**Lysylalanine**

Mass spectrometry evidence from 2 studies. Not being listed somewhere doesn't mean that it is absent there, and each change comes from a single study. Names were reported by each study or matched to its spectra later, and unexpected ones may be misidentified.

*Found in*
• skeletal muscle (Bos taurus)  1 study
• stomach contents (Mus musculus)  1 study
• proximal small intestine contents (Mus musculus)  1 study
• mid small intestine contents (Mus musculus)  1 study
• distal small intestine contents (Mus musculus)  1 study
• cecal contents (Mus musculus)  1 study
• colon contents (Mus musculus)  1 study

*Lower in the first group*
• luminal contents of the cecum of C57BL/6 mice | amoxicillin vs vehicle | 5.9-fold (n=6)
• luminal contents of the colon of C57BL/6 mice | amoxicillin vs vehicle | 2.7-fold (n=5)
• luminal contents of the distal small intestine of C57BL/6 mice | amoxicillin vs vehicle | 2.4-fold (n=6)